Methanococcus maripaludis MMP1721 Conserved hypothetical archaeal protein [Q6LWI8]

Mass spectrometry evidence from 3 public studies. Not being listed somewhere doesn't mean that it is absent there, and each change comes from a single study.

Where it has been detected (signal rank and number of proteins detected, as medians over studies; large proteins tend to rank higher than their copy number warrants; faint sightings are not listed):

* cultured cells: #420 of 730 (3 studies, 290 to 440)
* cultured cells (Methanococcus maripaludis with Desulfovibrio vulgaris): #870 of 3000 (1 study)

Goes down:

* syntrophic coculture of Methanococcus maripaludis and Desulfovibrio vulgaris; HR2 coculture sample 300 vs ancestral coculture: 2.8× (n=5)
* syntrophic coculture of Methanococcus maripaludis and Desulfovibrio vulgaris; HR2 coculture sample 1000 vs ancestral coculture: 2.1× (n=5)